Title: Caffeoyl-CoA O-methyltransferase 1 (LOC100286091) in Zea mays

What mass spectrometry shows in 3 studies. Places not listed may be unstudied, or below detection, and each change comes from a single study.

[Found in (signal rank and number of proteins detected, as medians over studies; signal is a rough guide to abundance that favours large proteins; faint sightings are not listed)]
root	rank 290 of 1000 (2 studies, 180 to 410)
leaf	rank 420 of 1500 (1 study)
callus	rank 510 of 1400 (1 study)

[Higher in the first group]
callus induced in culture from immature zygotic embryos of maize Tuxpeño VS-535 vs immature zygotic embryos of maize Tuxpeño VS-535 | callus induced from immature embryo (one month) vs immature embryo | quantified only in Callus from immature (n=3)